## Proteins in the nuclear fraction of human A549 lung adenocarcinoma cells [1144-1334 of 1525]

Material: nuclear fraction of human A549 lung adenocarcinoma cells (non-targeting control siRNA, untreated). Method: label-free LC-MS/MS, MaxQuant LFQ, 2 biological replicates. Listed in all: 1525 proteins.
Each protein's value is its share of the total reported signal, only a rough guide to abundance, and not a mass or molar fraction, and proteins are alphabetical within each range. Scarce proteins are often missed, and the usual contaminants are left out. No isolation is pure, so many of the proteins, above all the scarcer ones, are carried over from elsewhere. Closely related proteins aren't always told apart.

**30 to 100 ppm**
• ABCE1 (ATP-binding cassette sub-family E member 1) [P61221]: annotated in: cytoplasm and mitochondrion
• ACBD5/ACBD4 (Acyl-CoA-binding domain-containing protein 5) [Q5T8D3]: annotated in: peroxisome
• ADRM1 (Proteasomal ubiquitin receptor ADRM1) [Q16186]: annotated in: cytoplasm and nucleus
• AGK (Acylglycerol kinase, mitochondrial) [Q53H12]: annotated in: mitochondrion
• AHCTF1 (Protein ELYS) [Q8WYP5]: annotated in: cytoplasm and nucleus
• AIMP2 (Aminoacyl tRNA synthase complex-interacting multifunctional protein 2) [Q13155]: annotated in: cytoplasm and cytosol
• AKR1C3 (Aldo-keto reductase family 1 member C3) [P42330]: annotated in: cytoplasm
• ARID2 (AT-rich interactive domain-containing protein 2) [Q68CP9]: annotated in: nucleus
• ASH2L (Set1/Ash2 histone methyltransferase complex subunit ASH2) [Q9UBL3]: annotated in: nucleus
• BRD8 (Bromodomain-containing protein 8) [Q9H0E9]: annotated in: nucleus
• BUD31 (Protein BUD31 homolog) [P41223]: annotated in: nucleus
• C2orf49 (Ashwin) [Q9BVC5]: annotated in: nucleus
• CASK (Peripheral plasma membrane protein CASK) [O14936]: annotated in: nucleus and cytoplasm
• CAVIN3 (Caveolae-associated protein 3) [Q969G5]: annotated in: cytoplasm and membrane
• CCDC47 (PAT complex subunit CCDC47) [Q96A33]: annotated in: endoplasmic reticulum and rough endoplasmic reticulum membrane
• CDC26 (Anaphase-promoting complex subunit CDC26) [Q8NHZ8]: annotated in: nucleus
• CGN (Cingulin) [Q9P2M7]: annotated in: cell junction and tight junction
• CHLSN (Protein cholesin) [Q9BRJ6]: annotated in: secreted
• COX20 (Cytochrome c oxidase assembly protein COX20, mitochondrial) [Q5RI15]: annotated in: mitochondrion
• CRNKL1 (Crooked neck-like protein 1) [Q9BZJ0]: annotated in: nucleus
• CTR9 (RNA polymerase-associated protein CTR9 homolog) [Q6PD62]: annotated in: nucleus
• CUL4A (Cullin-4A) [Q13619]
• CUSTOS (Protein CUSTOS) [Q96C57]: annotated in: nucleus
• DCAF13 (DDB1- and CUL4-associated factor 13) [Q9NV06]: annotated in: nucleus and nucleolus
• DIDO1 (Death-inducer obliterator 1) [Q9BTC0]: annotated in: cytoplasm and nucleus
• DLD (Dihydrolipoyl dehydrogenase, mitochondrial) [P09622]: annotated in: mitochondrion and nucleus
• DLG1/DLG2 (Disks large homolog 1) [Q12959]: annotated in: cell membrane and basolateral cell membrane
• EMC2 (ER membrane protein complex subunit 2) [Q15006]: annotated in: endoplasmic reticulum
• EML4 (Echinoderm microtubule-associated protein-like 4) [Q9HC35]: annotated in: cytoplasm and cytoskeleton
• EPN2 (Epsin-2) [O95208]: annotated in: cytoplasm and cytoplasmic vesicle
• ERLIN1 (Erlin-1) [O75477]: annotated in: endoplasmic reticulum
• FAF2 (FAS-associated factor 2) [Q96CS3]: annotated in: cytoplasm and lipid droplet
• FAM83H (Protein FAM83H) [Q6ZRV2]: annotated in: cytoplasm and cytoskeleton
• FLII (Protein flightless-1 homolog) [Q13045]: annotated in: nucleus and cytoplasm
• GATAD2A (Transcriptional repressor p66-alpha) [Q86YP4]: annotated in: nucleus and chromosome
• GHITM (Growth hormone-inducible transmembrane protein) [Q9H3K2]: annotated in: mitochondrion
• GPATCH8/ZNF804A/ZNF804B (G patch domain-containing protein 8) [Q9UKJ3]
• GTF3C1 (General transcription factor 3C polypeptide 1) [Q12789]: annotated in: nucleus
• HS2ST1 (Heparan sulfate 2-O-sulfotransferase 1) [Q7LGA3]: annotated in: Golgi
• IKBIP (Inhibitor of nuclear factor kappa-B kinase-interacting protein) [Q70UQ0]: annotated in: endoplasmic reticulum
• INIP (SOSS complex subunit C) [Q9NRY2]: annotated in: nucleus
• ITPR3/ITPR1 (Inositol 1,4,5-trisphosphate-gated calcium channel ITPR3) [Q14573]: annotated in: endoplasmic reticulum and cytoplasmic vesicle
• ITPRID2 (Protein ITPRID2) [P28290]: annotated in: cytoplasm
• KRAS (GTPase KRas) [P01116]: annotated in: cell membrane and endomembrane system
• LAMB1 (Laminin subunit beta-1) [P07942]: annotated in: secreted and extracellular space
• LRWD1 (Leucine-rich repeat and WD repeat-containing protein 1) [Q9UFC0]: annotated in: nucleus and chromosome
• LUZP1 (Leucine zipper protein 1) [Q86V48]: annotated in: cytoplasm and cytoskeleton
• MBD2 (Methyl-CpG-binding domain protein 2) [Q9UBB5]: annotated in: nucleus and chromosome
• MMGT1 (ER membrane protein complex subunit 5) [Q8N4V1]: annotated in: endoplasmic reticulum and Golgi
• MMTAG2 (Multiple myeloma tumor-associated protein 2) [Q9BU76]
• MOGS (Mannosyl-oligosaccharide glucosidase) [Q13724]: annotated in: endoplasmic reticulum
• MPG (DNA-3-methyladenine glycosylase) [P29372]: annotated in: cytoplasm and mitochondrion
• NCLN (BOS complex subunit NCLN) [Q969V3]: annotated in: endoplasmic reticulum
• NDUFAF3 (NADH dehydrogenase [ubiquinone] 1 alpha subcomplex assembly factor 3) [Q9BU61]: annotated in: nucleus and mitochondrion
• NFYA (Nuclear transcription factor Y subunit alpha) [P23511]: annotated in: nucleus
• NGDN (Neuroguidin) [Q8NEJ9]: annotated in: nucleus and nucleolus
• NME3 (Nucleoside diphosphate kinase 3) [Q13232]: annotated in: mitochondrion and cytoplasm
• NOL9 (Polynucleotide 5'-hydroxyl-kinase NOL9) [Q5SY16]: annotated in: nucleus and nucleolus
• NOP14 (Nucleolar protein 14) [P78316]: annotated in: nucleus and nucleolus
• NUP188 (Nucleoporin NUP188) [Q5SRE5]: annotated in: nucleus and nuclear pore complex
• OAS3 (2'-5'-oligoadenylate synthase 3) [Q9Y6K5]: annotated in: cytoplasm and nucleus
• OGT (UDP-N-acetylglucosamine--peptide N-acetylglucosaminyltransferase 110 kDa subunit) [O15294]: annotated in: nucleus and cytoplasm
• PKP3 (Plakophilin-3) [Q9Y446]: annotated in: nucleus and cell junction
• PPIG (Peptidyl-prolyl cis-trans isomerase G) [Q13427]: annotated in: nucleus
• PRRC2A (Protein PRRC2A) [P48634]: annotated in: cytoplasm and nucleus
• PSMD3 (26S proteasome non-ATPase regulatory subunit 3) [O43242]
• PURB (Transcriptional regulator protein Pur-beta) [Q96QR8]: annotated in: nucleus
• RBFOX2 (RNA binding protein fox-1 homolog 2) [O43251]: annotated in: nucleus and cytoplasm
• RFC5 (Replication factor C subunit 5) [P40937]: annotated in: nucleus
• RIF1 (Telomere-associated protein RIF1) [Q5UIP0]: annotated in: nucleus and chromosome
• RIOX1 (Ribosomal oxygenase 1) [Q9H6W3]: annotated in: nucleus and nucleolus
• RPS4Y1 (Small ribosomal subunit protein eS4, Y isoform 1) [P22090]
• RRAS2 (Ras-related protein R-Ras2) [P62070]: annotated in: cell membrane and Golgi
• SEPTIN8 (Septin-8) [Q92599]: annotated in: cytoplasm and cytoskeleton
• SLIRP (SRA stem-loop-interacting RNA-binding protein, mitochondrial) [Q9GZT3]: annotated in: mitochondrion and nucleus
• SMARCA4 (SWI/SNF-related matrix-associated actin-dependent regulator of chromatin subfamily A member 4) [P51532]: annotated in: nucleus
• SPECC1L (Cytospin-A) [Q69YQ0]: annotated in: cytoplasm and cytoskeleton
• SRP72 (Signal recognition particle subunit SRP72) [O76094]: annotated in: cytoplasm and endoplasmic reticulum
• SRPK1/SRPK3 (SRSF protein kinase 1) [Q96SB4]: annotated in: cytoplasm and nucleus
• STAU2 (Double-stranded RNA-binding protein Staufen homolog 2) [Q9NUL3]: annotated in: cytoplasm and nucleus
• STRAP (Serine-threonine kinase receptor-associated protein) [Q9Y3F4]: annotated in: cytoplasm and nucleus
• SUPT6H (Transcription elongation factor SPT6) [Q7KZ85]: annotated in: nucleus
• TECR (Very-long-chain enoyl-CoA reductase) [Q9NZ01]: annotated in: endoplasmic reticulum
• TFCP2/TFCP2L1 (Alpha-globin transcription factor CP2) [Q12800]: annotated in: nucleus
• TFRC (Transferrin receptor protein 1) [P02786]: annotated in: cell membrane and melanosome
• TIA1 (Cytotoxic granule associated RNA binding protein TIA1) [P31483]: annotated in: nucleus and cytoplasm
• TIMM50 (Mitochondrial import inner membrane translocase subunit TIM50) [Q3ZCQ8]: annotated in: mitochondrion and nucleus
• TIMM8A (Mitochondrial import inner membrane translocase subunit Tim8 A) [O60220]: annotated in: mitochondrion
• TMED2 (Transmembrane emp24 domain-containing protein 2) [Q15363]: annotated in: cytoplasmic vesicle membrane and cytoplasmic vesicle
• TMEM209 (Transmembrane protein 209) [Q96SK2]: annotated in: membrane and nucleus
• TMEM214 (Transmembrane protein 214) [Q6NUQ4]: annotated in: endoplasmic reticulum
• TRIP12 (E3 ubiquitin-protein ligase TRIP12) [Q14669]: annotated in: nucleus and nucleoplasm
• TRIR (Telomerase RNA component interacting RNase) [Q9BQ61]
• TRMT1L (tRNA (guanine(27)-N(2))-dimethyltransferase) [Q7Z2T5]: annotated in: nucleus and nucleolus
• UTP6 (U3 small nucleolar RNA-associated protein 6 homolog) [Q9NYH9]: annotated in: nucleus and nucleolus
• VRK1 (Serine/threonine-protein kinase VRK1) [Q99986]: annotated in: nucleus and cytoplasm
• WDR33 (pre-mRNA 3' end processing protein WDR33) [Q9C0J8]: annotated in: nucleus
• YES1/FYN/HCK/… (Tyrosine-protein kinase Yes) [P07947]: annotated in: cell membrane and cytoplasm
• YTHDF2 (YTH domain-containing family protein 2) [Q9Y5A9]: annotated in: cytoplasm and cytosol
• ZC3H11A/ZC3H11B (Zinc finger CCCH domain-containing protein 11A) [O75152]: annotated in: nucleus
• ZMYND8 (MYND-type zinc finger-containing chromatin reader ZMYND8) [Q9ULU4]: annotated in: nucleus and chromosome
• ZNF512 (Zinc finger protein 512) [Q96ME7]: annotated in: nucleus
• ZRANB2 (Zinc finger Ran-binding domain-containing protein 2) [O95218]: annotated in: nucleus

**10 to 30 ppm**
• AAAS (Aladin) [Q9NRG9]: annotated in: nucleus and nuclear pore complex
• ABCC3 (ATP-binding cassette sub-family C member 3) [O15438]: annotated in: basolateral cell membrane and basal cell membrane
• AGPAT5 (1-acyl-sn-glycerol-3-phosphate acyltransferase epsilon) [Q9NUQ2]: annotated in: endoplasmic reticulum and nucleus
• ATP6V1E1/ATP6V1E2 (V-type proton ATPase subunit E 1) [P36543]: annotated in: apical cell membrane and cytoplasmic vesicle
• ATP6V1G1 (V-type proton ATPase subunit G 1) [O75348]: annotated in: apical cell membrane
• BAIAP2L1 (BAR/IMD domain-containing adapter protein 2-like 1) [Q9UHR4]: annotated in: cytoplasm and cytoskeleton
• BPTF (Nucleosome-remodeling factor subunit BPTF) [Q12830]: annotated in: cytoplasm and nucleus
• BRI3BP/ARHGEF17 (BRI3-binding protein) [Q8WY22]: annotated in: mitochondrion
• CAAP1 (Caspase activity and apoptosis inhibitor 1) [Q9H8G2]
• CACNA2D1 (Voltage-dependent calcium channel subunit alpha-2/delta-1) [P54289]: annotated in: membrane and cell membrane
• CDC16 (Cell division cycle protein 16 homolog) [Q13042]: annotated in: cytoplasm and cytoskeleton
• CDC23 (Cell division cycle protein 23 homolog) [Q9UJX2]
• CHD1 (Chromodomain-helicase-DNA-binding protein 1) [O14646]: annotated in: nucleus and cytoplasm
• COA3 (Cytochrome c oxidase assembly factor 3 homolog, mitochondrial) [Q9Y2R0]: annotated in: mitochondrion
• CROCC2 (Ciliary rootlet coiled-coil protein 2) [H7BZ55]
• CSNK1A1/CSNK1A1L (Casein kinase I isoform alpha) [P48729]: annotated in: cytoplasm and cytoskeleton
• CSTF2T (Cleavage stimulation factor subunit 2 tau variant) [Q9H0L4]: annotated in: nucleus
• DBNL (Drebrin-like protein) [Q9UJU6]: annotated in: cytoplasm and cytoskeleton
• DDB2 (DNA damage-binding protein 2) [Q92466]: annotated in: nucleus and chromosome
• DHCR7 (7-dehydrocholesterol reductase) [Q9UBM7]: annotated in: endoplasmic reticulum
• DNAJC2 (DnaJ homolog subfamily C member 2) [Q99543]: annotated in: nucleus and cytoplasm
• ELOB (Elongin-B) [Q15370]: annotated in: nucleus
• EMC1 (ER membrane protein complex subunit 1) [Q8N766]: annotated in: endoplasmic reticulum
• ENO1/ENO3 (Alpha-enolase) [P06733]: annotated in: cytoplasm and cell membrane
• EPS8 (Epidermal growth factor receptor kinase substrate 8) [Q12929]: annotated in: cytoplasm and cell cortex
• FCF1 (rRNA-processing protein FCF1 homolog) [Q9Y324]: annotated in: nucleus and nucleolus
• GALNT2 (Polypeptide N-acetylgalactosaminyltransferase 2) [Q10471]: annotated in: Golgi and secreted
• GOLGB1 (Golgin subfamily B member 1) [Q14789]: annotated in: Golgi
• GTF3C2 (General transcription factor 3C polypeptide 2) [Q8WUA4]: annotated in: nucleus
• HNRNPLL (Heterogeneous nuclear ribonucleoprotein L-like) [Q8WVV9]
• HSD17B10 (3-hydroxyacyl-CoA dehydrogenase type-2) [Q99714]: annotated in: mitochondrion
• HSD17B4 (Peroxisomal multifunctional enzyme type 2) [P51659]: annotated in: peroxisome
• HSPB1 (Heat shock protein beta-1) [P04792]: annotated in: cytoplasm and nucleus
• KIDINS220 (Kinase D-interacting substrate of 220 kDa) [Q9ULH0]: annotated in: membrane and late endosome
• LYAR (Cell growth-regulating nucleolar protein) [Q9NX58]: annotated in: nucleus and nucleolus
• MAGT1 (Dolichyl-diphosphooligosaccharide--protein glycosyltransferase subunit MAGT1) [Q9H0U3]: annotated in: cell membrane and endoplasmic reticulum
• MED8 (Mediator of RNA polymerase II transcription subunit 8) [Q96G25]: annotated in: nucleus
• MTA1 (Metastasis-associated protein MTA1) [Q13330]: annotated in: nucleus and cytoplasm
• MTA3 (Metastasis-associated protein MTA3) [Q9BTC8]: annotated in: nucleus and cytoplasm
• MTHFD1 (C-1-tetrahydrofolate synthase, cytoplasmic) [P11586]: annotated in: cytoplasm
• MYLK (Myosin light chain kinase, smooth muscle) [Q15746]: annotated in: cytoplasm and cell projection
• NAP1L1/NAP1L4 (Nucleosome assembly protein 1-like 1) [P55209]: annotated in: nucleus and melanosome
• NBN (Nibrin) [O60934]: annotated in: nucleus and chromosome
• NEDD8 (Ubiquitin-like protein NEDD8) [Q15843]: annotated in: nucleus
• NSUN5/NSUN5P2/NSUN5P1 (28S rRNA (cytosine-C(5))-methyltransferase) [Q96P11]: annotated in: nucleus and nucleolus
• NUMB/NUMBL (Protein numb homolog) [P49757]: annotated in: cell membrane and endosome membrane
• NUP50 (Nuclear pore complex protein Nup50) [Q9UKX7]: annotated in: nucleus and nuclear pore complex
• PAK1IP1 (p21-activated protein kinase-interacting protein 1) [Q9NWT1]: annotated in: nucleus and nucleolus
• PALS2 (Protein PALS2) [Q9NZW5]: annotated in: membrane
• PGRMC1 (Membrane-associated progesterone receptor component 1) [O00264]: annotated in: microsome membrane and smooth endoplasmic reticulum membrane
• PHF14 (PHD finger protein 14) [O94880]: annotated in: nucleus and chromosome
• PLCD3 (1-phosphatidylinositol 4,5-bisphosphate phosphodiesterase delta-3) [Q8N3E9]: annotated in: membrane and cytoplasm
• PLEKHA6 (Pleckstrin homology domain-containing family A member 6) [Q9Y2H5]
• POLR1B (DNA-directed RNA polymerase I subunit RPA2) [Q9H9Y6]: annotated in: nucleus and nucleolus
• PRKRA (Interferon-inducible double-stranded RNA-dependent protein kinase activator A) [O75569]: annotated in: cytoplasm and perinuclear region
• PRPF38B (Pre-mRNA-splicing factor 38B) [Q5VTL8]: annotated in: nucleus
• PSMC1 (26S proteasome regulatory subunit 4) [P62191]: annotated in: cytoplasm and nucleus
• PSMC5/AFG2A (26S proteasome regulatory subunit 8) [P62195]: annotated in: cytoplasm and nucleus
• PYCR1 (Pyrroline-5-carboxylate reductase 1, mitochondrial) [P32322]: annotated in: mitochondrion
• RBM19 (Probable RNA-binding protein 19) [Q9Y4C8]: annotated in: nucleus and nucleolus
• RBM27 (RNA-binding protein 27) [Q9P2N5]: annotated in: cytoplasm and nucleus
• RCC2 (Protein RCC2) [Q9P258]: annotated in: nucleus and nucleolus
• RFC2 (Replication factor C subunit 2) [P35250]: annotated in: nucleus
• RHOF (Rho-related GTP-binding protein RhoF) [Q9HBH0]: annotated in: cell membrane and cytoplasm
• RPF1 (Ribosome production factor 1) [Q9H9Y2]: annotated in: nucleus and nucleolus
• RRP7A/RRP7BP (Ribosomal RNA-processing protein 7 homolog A) [Q9Y3A4]: annotated in: nucleus and nucleolus
• SCAF8 (SR-related and CTD-associated factor 8) [Q9UPN6]: annotated in: nucleus
• SFSWAP (Splicing factor, suppressor of white-apricot homolog) [Q12872]: annotated in: nucleus
• SLC7A5/SLC7A7/SLC7A6 (Large neutral amino acids transporter small subunit 1) [Q01650]: annotated in: apical cell membrane and cell membrane
• SMARCC1 (SWI/SNF complex subunit SMARCC1) [Q92922]: annotated in: nucleus and cytoplasm
• SMARCD1 (SWI/SNF-related matrix-associated actin-dependent regulator of chromatin subfamily D member 1) [Q96GM5]: annotated in: nucleus
• SMN1 (Survival motor neuron protein) [Q16637]: annotated in: nucleus and gem
• SNTB2 (Beta-2-syntrophin) [Q13425]: annotated in: membrane and cytoplasmic vesicle
• SP1 (Transcription factor Sp1) [P08047]: annotated in: nucleus and cytoplasm
• SRP54 (Signal recognition particle subunit SRP54) [P61011]: annotated in: nucleus and cytoplasm
• SUGP2 (SURP and G-patch domain-containing protein 2) [Q8IX01]: annotated in: nucleus
• SVIL (Supervillin) [O95425]: annotated in: cell membrane and cytoplasm
• TAF5 (Transcription initiation factor TFIID subunit 5) [Q15542]: annotated in: nucleus
• TBL1XR1/TBL1X (F-box-like/WD repeat-containing protein TBL1XR1) [Q9BZK7]: annotated in: nucleus
• TERF2 (Telomeric repeat-binding factor 2) [Q15554]: annotated in: nucleus and chromosome
• TMEM126A (Transmembrane protein 126A) [Q9H061]: annotated in: mitochondrion
• TMEM201 (Transmembrane protein 201) [Q5SNT2]: annotated in: nucleus and cytoplasm
• TMEM43 (Transmembrane protein 43) [Q9BTV4]: annotated in: endoplasmic reticulum and nucleus
• UTP3 (Something about silencing protein 10) [Q9NQZ2]: annotated in: nucleus and nucleolus
• VARS1 (Valine--tRNA ligase) [P26640]
• WDR46 (WD repeat-containing protein 46) [O15213]: annotated in: nucleus and nucleolus
• YY1/ZFP42/YY2 (Transcriptional repressor protein YY1) [P25490]: annotated in: nucleus
• ZMYM3 (Zinc finger MYM-type protein 3) [Q14202]: annotated in: nucleus